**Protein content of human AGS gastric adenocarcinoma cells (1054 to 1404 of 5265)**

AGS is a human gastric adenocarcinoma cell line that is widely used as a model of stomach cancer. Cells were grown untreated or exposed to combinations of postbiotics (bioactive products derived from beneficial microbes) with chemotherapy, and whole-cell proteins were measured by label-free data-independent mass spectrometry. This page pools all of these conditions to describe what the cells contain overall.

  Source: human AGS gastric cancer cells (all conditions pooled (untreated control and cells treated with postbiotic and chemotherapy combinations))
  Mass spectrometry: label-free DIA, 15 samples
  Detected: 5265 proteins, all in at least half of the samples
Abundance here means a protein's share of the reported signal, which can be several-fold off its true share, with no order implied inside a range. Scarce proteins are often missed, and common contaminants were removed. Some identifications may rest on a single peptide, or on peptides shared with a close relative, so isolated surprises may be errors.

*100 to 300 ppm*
ABCE1 (ATP-binding cassette sub-family E member 1); ABCF1 (ATP-binding cassette sub-family F member 1); ABHD10 (Palmitoyl-protein thioesterase ABHD10, mitochondrial); ABRACL (Costars family protein ABRACL); ACAA1 (3-ketoacyl-CoA thiolase, peroxisomal); ACIN1 (Apoptotic chromatin condensation inducer in the nucleus); ACO2 (Aconitate hydratase, mitochondrial); ACOX1 (Peroxisomal acyl-coenzyme A oxidase 1); ADK (Adenosine kinase); AGA (N(4)-(beta-N-acetylglucosaminyl)-L-asparaginase); AGO2 (Protein argonaute-2); AGPS (Alkyldihydroxyacetonephosphate synthase, peroxisomal); AIDA (Axin interactor, dorsalization-associated protein); AIFM1 (Apoptosis-inducing factor 1, mitochondrial); AIMP2 (Aminoacyl tRNA synthase complex-interacting multifunctional protein 2).
AK2 (Adenylate kinase 2, mitochondrial); AK4 (Adenylate kinase 4, mitochondrial); ALDH1L1 (Cytosolic 10-formyltetrahydrofolate dehydrogenase); ALDH9A1 (4-trimethylaminobutyraldehyde dehydrogenase); ALG5 (Dolichyl-phosphate beta-glucosyltransferase); ANP32B (Acidic leucine-rich nuclear phosphoprotein 32 family member B); AP3S1 (AP-3 complex subunit sigma-1); ARFIP1 (Arfaptin-1); ARPC1A (Actin-related protein 2/3 complex subunit 1A); ASNS (Asparagine synthetase [glutamine-hydrolyzing]); ATAD1 (Outer mitochondrial transmembrane helix translocase); ATL3 (Atlastin-3); ATP5PB (ATP synthase peripheral stalk subunit b, mitochondrial); ATP5PF (ATP synthase peripheral stalk subunit F6, mitochondrial); ATP6V1B2 (V-type proton ATPase subunit B, brain isoform).
BAIAP2 (BAR/IMD domain-containing adapter protein 2); BAIAP2L1 (BAR/IMD domain-containing adapter protein 2-like 1); BCLAF1 (Bcl-2-associated transcription factor 1); BRIX1 (Ribosome biogenesis protein BRX1 homolog); BST2 (Bone marrow stromal antigen 2); BZW2 (eIF5-mimic protein 1); CAB39 (Calcium-binding protein 39); CALD1 (Caldesmon); CASP3 (Caspase-3); CAT (Catalase); CBFB (Core-binding factor subunit beta); CBR1 (Carbonyl reductase [NADPH] 1); CCAR1 (Cell division cycle and apoptosis regulator protein 1); CCDC6 (Coiled-coil domain-containing protein 6); CDC42BPB (Serine/threonine-protein kinase MRCK beta).
CDC5L (Cell division cycle 5-like protein); CDK11B (Cyclin-dependent kinase 11B); CDV3 (Protein CDV3 homolog); CHCHD3 (MICOS complex subunit MIC19); CHD4 (Chromodomain-helicase-DNA-binding protein 4); CHMP1A (Charged multivesicular body protein 1a); CHMP1B (Charged multivesicular body protein 1b); CHN2 (Beta-chimaerin); CKAP4 (Cytoskeleton-associated protein 4); CLTA (Clathrin light chain A); CLTB (Clathrin light chain B); CNPY2 (Protein canopy homolog 2); COLGALT1 (Procollagen galactosyltransferase 1); COPE (Coatomer subunit epsilon); COPG2 (Coatomer subunit gamma-2).
CPVL (Probable serine carboxypeptidase CPVL); CSDE1 (Cold shock domain-containing protein E1); CSNK1A1 (Casein kinase I isoform alpha); CST3 (Cystatin-C); CTNNA1 (Catenin alpha-1); CTPS1 (CTP synthase 1); CYC1 (Cytochrome c1, heme protein, mitochondrial); CYFIP1 (Cytoplasmic FMR1-interacting protein 1); DBI (Acyl-CoA-binding protein); DDAH1 (N(G),N(G)-dimethylarginine dimethylaminohydrolase 1); DDX23 (Probable ATP-dependent RNA helicase DDX23); DDX24 (ATP-dependent RNA helicase DDX24); DHCR24 (Delta(24)-sterol reductase); DHCR7 (7-dehydrocholesterol reductase); DHRS7 (Dehydrogenase/reductase SDR family member 7).
DIS3 (Exosome complex exonuclease RRP44); DKC1 (H/ACA ribonucleoprotein complex subunit DKC1); DNAJB11 (DnaJ homolog subfamily B member 11); DNAJB6 (DnaJ homolog subfamily B member 6); EBP (3-beta-hydroxysteroid-Delta(8),Delta(7)-isomerase); ECHDC1 (Ethylmalonyl-CoA decarboxylase); EEF1E1 (Eukaryotic translation elongation factor 1 epsilon-1); EIF2A (Eukaryotic translation initiation factor 2A); EIF2B2 (Translation initiation factor eIF2B subunit beta); EIF3E (Eukaryotic translation initiation factor 3 subunit E); EIF3F (Eukaryotic translation initiation factor 3 subunit F); EIF3H (Eukaryotic translation initiation factor 3 subunit H); EIF3I (Eukaryotic translation initiation factor 3 subunit I); EIF3J (Eukaryotic translation initiation factor 3 subunit J); EIF3K (Eukaryotic translation initiation factor 3 subunit K).
EIF3M (Eukaryotic translation initiation factor 3 subunit M); EIF4A2 (Eukaryotic initiation factor 4A-II); EIF4H (Eukaryotic translation initiation factor 4H); EIF5B (Eukaryotic translation initiation factor 5B); ELOB (Elongin-B); EMC1 (ER membrane protein complex subunit 1); EMG1 (Ribosomal RNA small subunit methyltransferase NEP1); EPB41L1 (Band 4.1-like protein 1); ETF1 (Eukaryotic peptide chain release factor subunit 1); ETFA (Electron transfer flavoprotein subunit alpha, mitochondrial); FAM98B (Protein FAM98B); FARSA (Phenylalanine--tRNA ligase alpha subunit); FARSB (Phenylalanine--tRNA ligase beta subunit); FDPS (Farnesyl pyrophosphate synthase); FH (Fumarate hydratase, mitochondrial).
FKBP9 (Peptidyl-prolyl cis-trans isomerase FKBP9); FTSJ3 (pre-rRNA 2'-O-ribose RNA methyltransferase FTSJ3); FXR2 (RNA-binding protein FXR2); GART (Trifunctional purine biosynthetic protein adenosine-3); GCLM (Glutamate--cysteine ligase regulatory subunit); GDI1 (Rab GDP dissociation inhibitor alpha); GFM1 (Elongation factor G, mitochondrial); GIPC1 (PDZ domain-containing protein GIPC1); GLS (Glutaminase kidney isoform, mitochondrial); GMFB (Glia maturation factor beta); GNAI3 (Guanine nucleotide-binding protein G(i) subunit alpha-3); GNB1 (Guanine nucleotide-binding protein G(I)/G(S)/G(T) subunit beta-1); GNPDA1 (Glucosamine-6-phosphate deaminase 1); GSTK1 (Glutathione S-transferase kappa 1); GTF2H3 (General transcription factor IIH subunit 3).
H2AC20/H2AC18 (Histone H2A type 2-C); HADH (Hydroxyacyl-coenzyme A dehydrogenase, mitochondrial); HEATR1 (HEAT repeat-containing protein 1); HMGCS1 (Hydroxymethylglutaryl-CoA synthase, cytoplasmic); HMOX2 (Heme oxygenase 2); HNRNPD (Heterogeneous nuclear ribonucleoprotein D0); HNRNPH2 (Heterogeneous nuclear ribonucleoprotein H2); HSPB8 (Heat shock protein beta-8); IDE (Insulin-degrading enzyme); ILKAP (Integrin-linked kinase-associated serine/threonine phosphatase 2C); INF2 (Inverted formin-2); IPO4 (Importin-4); IPO9 (Importin-9); JUP (Junction plakoglobin); KPNA2 (Importin subunit alpha-1).
KPNA3 (Importin subunit alpha-4); LAD1 (Ladinin-1); LAMTOR3 (Ragulator complex protein LAMTOR3); LAP3 (Cytosol aminopeptidase); LEMD2 (LEM domain-containing protein 2); LGALS3BP (Galectin-3-binding protein); LIMA1 (LIM domain and actin-binding protein 1); LMAN1 (Protein ERGIC-53); LSM4 (U6 snRNA-associated Sm-like protein LSm4); LSM6 (U6 snRNA-associated Sm-like protein LSm6); LSM7 (U6 snRNA-associated Sm-like protein LSm7); LSM8 (U6 snRNA-associated Sm-like protein LSm8); LSR (Lipolysis-stimulated lipoprotein receptor); LYPLA2 (Acyl-protein thioesterase 2); MAGT1 (Dolichyl-diphosphooligosaccharide--protein glycosyltransferase subunit MAGT1).
MAOA (Amine oxidase [flavin-containing] A); MAPK1IP1L (MAPK-interacting and spindle-stabilizing protein-like); MAPK3 (Mitogen-activated protein kinase 3); MAPK8 (Mitogen-activated protein kinase 8); MCM3 (DNA replication licensing factor MCM3); MCM6 (DNA replication licensing factor MCM6); MCTS1 (Malignant T-cell-amplified sequence 1); MCU (Calcium uniporter protein, mitochondrial); ME2 (NAD-dependent malic enzyme, mitochondrial); MGST1 (Microsomal glutathione S-transferase 1); MISP (Mitotic interactor and substrate of PLK1); MKI67 (Proliferation marker protein Ki-67); MPDU1 (Mannose-P-dolichol utilization defect 1 protein); MRPL45 (Large ribosomal subunit protein mL45); MT-ATP6 (ATP synthase F(0) complex subunit a).
MTA2 (Metastasis-associated protein MTA2); MTCH2 (Mitochondrial carrier homolog 2); MTHFD1L (Monofunctional C1-tetrahydrofolate synthase, mitochondrial); MYO1C (Unconventional myosin-Ic); MYO1D (Unconventional myosin-Id); NARS1 (Asparagine--tRNA ligase, cytoplasmic); NCBP1 (Nuclear cap-binding protein subunit 1); NDUFA13 (NADH dehydrogenase [ubiquinone] 1 alpha subcomplex subunit 13); NDUFA6 (NADH dehydrogenase [ubiquinone] 1 alpha subcomplex subunit 6); NDUFB1 (NADH dehydrogenase [ubiquinone] 1 beta subcomplex subunit 1); NDUFB11 (NADH dehydrogenase [ubiquinone] 1 beta subcomplex subunit 11, mitochondrial); NDUFB3 (NADH dehydrogenase [ubiquinone] 1 beta subcomplex subunit 3); NDUFC2 (NADH dehydrogenase [ubiquinone] 1 subunit C2); NDUFS2 (NADH dehydrogenase [ubiquinone] iron-sulfur protein 2, mitochondrial); NDUFS3 (NADH dehydrogenase [ubiquinone] iron-sulfur protein 3, mitochondrial).
NIBAN2 (Protein Niban 2); NIT1 (Deaminated glutathione amidase); NIT2 (Omega-amidase NIT2); NNT (NAD(P) transhydrogenase, mitochondrial); NOP2 (28S rRNA (cytosine(4447)-C(5))-methyltransferase); NQO2 (Ribosyldihydronicotinamide dehydrogenase [quinone]); NSF (Vesicle-fusing ATPase); NSFL1C (NSFL1 cofactor p47); NTPCR (Cancer-related nucleoside-triphosphatase); NUDT5 (ADP-sugar pyrophosphatase); NUP50 (Nuclear pore complex protein Nup50); OCIAD1 (OCIA domain-containing protein 1); ORMDL1 (ORM1-like protein 1); OXSR1 (Serine/threonine-protein kinase OSR1); PABPN1 (Polyadenylate-binding protein 2).
PAFAH1B2 (Platelet-activating factor acetylhydrolase IB subunit alpha2); PAK2 (Serine/threonine-protein kinase PAK 2); PALLD (Palladin); PAPSS1 (Bifunctional 3'-phosphoadenosine 5'-phosphosulfate synthase 1); PBK (Lymphokine-activated killer T-cell-originated protein kinase); PCBD1 (Pterin-4-alpha-carbinolamine dehydratase); PDXK (Pyridoxal kinase); PGAM5 (Serine/threonine-protein phosphatase PGAM5, mitochondrial); PGM1 (Phosphoglucomutase-1); PGM2 (Phosphopentomutase); PHF5A (PHD finger-like domain-containing protein 5A); PITPNM1 (Membrane-associated phosphatidylinositol transfer protein 1); PKDCC (Extracellular tyrosine-protein kinase PKDCC); PLOD3 (Multifunctional procollagen lysine hydroxylase and glycosyltransferase LH3); PLP2 (Proteolipid protein 2).
PLS3 (Plastin-3); PMM2 (Phosphomannomutase 2); PMPCB (Mitochondrial-processing peptidase subunit beta); PNN (Pinin); PNPT1 (Polyribonucleotide nucleotidyltransferase 1, mitochondrial); POLR1C (DNA-directed RNA polymerases I and III subunit RPAC1); PPID (Peptidyl-prolyl cis-trans isomerase D); PPM1B (Protein phosphatase 1B); PPM1G (Protein phosphatase 1G); PPP1CB (Serine/threonine-protein phosphatase PP1-beta catalytic subunit); PPP6R1 (Serine/threonine-protein phosphatase 6 regulatory subunit 1); PREP (Prolyl endopeptidase); PRPF40A (Pre-mRNA-processing factor 40 homolog A); PRPF6 (Pre-mRNA-processing factor 6); PRPS2 (Ribose-phosphate pyrophosphokinase 2).
PSMB5 (Proteasome subunit beta type-5); PSMC6 (26S proteasome regulatory subunit 10B); PSMD4 (26S proteasome non-ATPase regulatory subunit 4); PSMD6 (26S proteasome non-ATPase regulatory subunit 6); PSMD9 (26S proteasome non-ATPase regulatory subunit 9); PTPN11 (Tyrosine-protein phosphatase non-receptor type 11); RAB18 (Ras-related protein Rab-18); RAB25 (Ras-related protein Rab-25); RALB (Ras-related protein Ral-B); RAP1B (Ras-related protein Rap-1b); RAP2A (Ras-related protein Rap-2a); RBBP7 (Histone-binding protein RBBP7); RBM17 (Splicing factor 45); RBM4 (RNA-binding protein 4); RDH11 (Retinol dehydrogenase 11).
RECQL (ATP-dependent DNA helicase Q1); REXO2 (Oligoribonuclease, mitochondrial); RPA1 (Replication protein A 70 kDa DNA-binding subunit); RPL36 (Large ribosomal subunit protein eL36); RPL36AL (Ribosomal protein eL42-like); RPL37A (Large ribosomal subunit protein eL43); RPS29 (Small ribosomal subunit protein uS14); RRAS (Ras-related protein R-Ras); RRP12 (RRP12-like protein); RRP9 (U3 small nucleolar RNA-interacting protein 2); RSU1 (Ras suppressor protein 1); SCEL (Sciellin); SCO1 (Protein SCO1 homolog, mitochondrial); SEC13 (Protein SEC13 homolog); SEC23B (Protein transport protein Sec23B).
SEC61A1 (Protein transport protein Sec61 subunit alpha isoform 1); SEPTIN7 (Septin-7); SET (Protein SET); SF3A3 (Splicing factor 3A subunit 3); SH3GL1 (Endophilin-A2); SLC25A1 (Tricarboxylate transport protein, mitochondrial); SLC25A10 (Mitochondrial dicarboxylate carrier); SLC25A12 (Electrogenic aspartate/glutamate antiporter SLC25A12, mitochondrial); SLC25A13 (Electrogenic aspartate/glutamate antiporter SLC25A13, mitochondrial); SLC30A1 (Proton-coupled zinc antiporter SLC30A1); SLIRP (SRA stem-loop-interacting RNA-binding protein, mitochondrial); SLK (STE20-like serine/threonine-protein kinase); SMARCA5 (SWI/SNF-related matrix-associated actin-dependent regulator of chromatin subfamily A member 5); SNRNP40 (U5 small nuclear ribonucleoprotein 40 kDa protein); SNRPA (U1 small nuclear ribonucleoprotein A).
SNRPA1 (U2 small nuclear ribonucleoprotein A'); SNRPD1 (Small nuclear ribonucleoprotein Sm D1); SOD2 (Superoxide dismutase [Mn], mitochondrial); SON (Protein SON); SPCS2 (Signal peptidase complex subunit 2); SPR (Sepiapterin reductase); SRP68 (Signal recognition particle subunit SRP68); SRRM2 (Serine/arginine repetitive matrix protein 2); SSR4 (Translocon-associated protein subunit delta); STXBP2 (Syntaxin-binding protein 2); SUCLG1 (Succinate--CoA ligase [ADP/GDP-forming] subunit alpha, mitochondrial); SUGT1 (Protein SGT1 homolog); SYPL1 (Synaptophysin-like protein 1); TARDBP (TAR DNA-binding protein 43); TBCB (Tubulin-folding cofactor B).
TCERG1 (Transcription elongation regulator 1); TCOF1 (Treacle protein); TECR (Very-long-chain enoyl-CoA reductase); TFG (Protein TFG); THEM6 (Protein THEM6); TIMM13 (Mitochondrial import inner membrane translocase subunit Tim13); TIMM50 (Mitochondrial import inner membrane translocase subunit TIM50); TM9SF4 (Transmembrane 9 superfamily member 4); TMED2 (Transmembrane emp24 domain-containing protein 2); TMED5 (Transmembrane emp24 domain-containing protein 5); TMED7 (Transmembrane emp24 domain-containing protein 7); TMOD3 (Tropomodulin-3); TOP2A (DNA topoisomerase 2-alpha); TOR1AIP1 (Torsin-1A-interacting protein 1); TOR3A (Torsin-3A).
TP53I3 (Quinone oxidoreductase PIG3); TPMT (Thiopurine S-methyltransferase); TPP2 (Tripeptidyl-peptidase 2); TPR (Nucleoprotein TPR); TRA2B (Transformer-2 protein homolog beta); TRAPPC3 (Trafficking protein particle complex subunit 3); TTLL12 (Tubulin--tyrosine ligase-like protein 12); TUBA4A (Tubulin alpha-4A chain); TWF2 (Twinfilin-2); TXNDC9 (Thioredoxin domain-containing protein 9); TXNL1 (Thioredoxin-like protein 1); TXNRD1 (Thioredoxin reductase 1, cytoplasmic); UBE2V1 (Ubiquitin-conjugating enzyme E2 variant 1); UBL5 (Ubiquitin-like protein 5); UBTF (Nucleolar transcription factor 1).
UFD1 (Ubiquitin recognition factor in ER-associated degradation protein 1); UGDH (UDP-glucose 6-dehydrogenase); UGGT1 (UDP-glucose:glycoprotein glucosyltransferase 1); UPF1 (Regulator of nonsense transcripts 1); UQCRC2 (Cytochrome b-c1 complex subunit 2, mitochondrial); USO1 (General vesicular transport factor p115); USP7 (Ubiquitin carboxyl-terminal hydrolase 7); VAMP8 (Vesicle-associated membrane protein 8); VAPB (Vesicle-associated membrane protein-associated protein B/C); VBP1 (Prefoldin subunit 3); VPS4A (Vacuolar protein sorting-associated protein 4A); WDR12 (Ribosome biogenesis protein WDR12); WDR77 (Methylosome protein WDR77); XPNPEP1 (Xaa-Pro aminopeptidase 1); YARS1 (Tyrosine--tRNA ligase, cytoplasmic).
YES1 (Tyrosine-protein kinase Yes); YKT6 (Synaptobrevin homolog YKT6); ZC3HAV1 (Zinc finger CCCH-type antiviral protein 1); ZMPSTE24 (CAAX prenyl protease 1 homolog); ZNF384 (Zinc finger protein 384).

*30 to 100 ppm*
CIRBP (Cold-inducible RNA-binding protein); CYP2S1 (Cytochrome P450 2S1); ECPAS (Proteasome adapter and scaffold protein ECM29); FAH (Fumarylacetoacetase); FXN (Frataxin, mitochondrial); MRPL17 (Large ribosomal subunit protein bL17m); MTREX (Exosome RNA helicase MTR4); NDUFA10 (NADH dehydrogenase [ubiquinone] 1 alpha subcomplex subunit 10, mitochondrial); OXA1L (Mitochondrial inner membrane protein OXA1L); PLS1 (Plastin-1); PTBP3 (Polypyrimidine tract-binding protein 3); RHOQ (Rho-related GTP-binding protein RhoQ); SRPRA (Signal recognition particle receptor subunit alpha); TWF1 (Twinfilin-1); UMPS (Uridine 5'-monophosphate synthase); VMP1 (Vacuole membrane protein 1).